mvaD – Diphosphomevalonate decarboxylase in Staphylococcus aureus

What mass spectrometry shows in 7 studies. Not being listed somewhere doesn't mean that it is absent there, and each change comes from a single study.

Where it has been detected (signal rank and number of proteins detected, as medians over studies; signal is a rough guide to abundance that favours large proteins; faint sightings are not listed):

cultured cells — rank 770 of 1500 (6 studies, 570 to 1100)

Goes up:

S. aureus Newman cultured in TSB; crizotinib (0.5x MIC, 2 h) vs untreated: 1.7-fold (n=3)

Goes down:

Staphylococcus aureus USA300 LAC wild-type cells grown in TSB; 500 µM 2,2-dipyridyl (6 h) vs untreated: 2.3-fold (n=3)
Staphylococcus aureus JE2 (MRSA) cultures grown on agar; growth on bovine serum vs growth on BHI: 3.7-fold (n=5)
Staphylococcus aureus JE2 (MRSA) cultures grown on agar; growth in milk vs growth on BHI: 3.2-fold (n=5)